== Oryctolagus cuniculus PYGM (Glycogen phosphorylase, muscle form) [P00489] ==

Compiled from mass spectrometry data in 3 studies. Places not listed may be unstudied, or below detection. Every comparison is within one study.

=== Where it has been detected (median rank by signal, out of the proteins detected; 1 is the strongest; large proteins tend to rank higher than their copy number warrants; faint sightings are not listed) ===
  heart left ventricle; no. 39 of 4300 (1 study)
  adipose-derived mesenchymal stem cells; no. 1200 of 1800 (1 study)

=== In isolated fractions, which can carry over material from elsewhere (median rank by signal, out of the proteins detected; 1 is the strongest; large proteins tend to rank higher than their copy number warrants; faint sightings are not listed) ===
  brain, extracellular vesicles; no. 340 of 1600 (1 study)